## Target of EGR1, exonuclease (TOE1), Chlorocebus sabaeus

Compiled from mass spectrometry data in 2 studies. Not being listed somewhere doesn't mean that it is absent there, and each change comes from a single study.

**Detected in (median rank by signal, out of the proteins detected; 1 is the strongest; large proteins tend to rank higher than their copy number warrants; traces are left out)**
- COS-7 cells  rank 1900 of 7900 (1 study)
- Vero E6 cells (Chlorocebus sabaeus with Severe acute respiratory syndrome coronavirus 2)  rank 3700 of 6100 (1 study)
- Vero E6 cells  rank 3800 of 6100 (1 study)